Human HEK293T cells expressing CerS6 with versus without its DxRSDxE motif

This compares HEK293T cells 48 hours after transfection with Flag-tagged ceramide synthase 6 lacking its C-terminal DxRSDxE motif (residues 338–344) against cells given the full-length enzyme. Both constructs were expressed at similar levels. The motif is needed for CerS6 to dimerize with CerS2. ORMDL proteins are ER regulators that restrain serine palmitoyltransferase, the first enzyme of sphingolipid synthesis.

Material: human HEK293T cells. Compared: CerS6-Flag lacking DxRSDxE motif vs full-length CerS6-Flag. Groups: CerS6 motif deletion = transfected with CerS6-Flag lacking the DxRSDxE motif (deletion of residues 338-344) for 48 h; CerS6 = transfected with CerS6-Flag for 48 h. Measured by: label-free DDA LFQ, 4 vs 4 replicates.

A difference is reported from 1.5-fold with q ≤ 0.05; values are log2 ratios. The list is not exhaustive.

Of 5775 proteins tested, 2 were higher and none lower in “CerS6 motif deletion” than in “CerS6”.

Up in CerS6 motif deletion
ORM1-like protein 1 (ORMDL1): +4.2, 2/2 agree, q=0.002; Mitochondrial fission regulator 1-like (MTFR1L): +1.0, 4/4 agree, q=0.05.

ORMDL1, a negative regulator of sphingolipid synthesis, is higher in cells expressing the truncated enzyme. Cells given empty vector resemble the truncated-enzyme cells here, so the difference reflects lower ORMDL1 in cells expressing full-length CerS6. ORMDL1 is identified by a single unique peptide, so the size of the fold change should be treated with caution.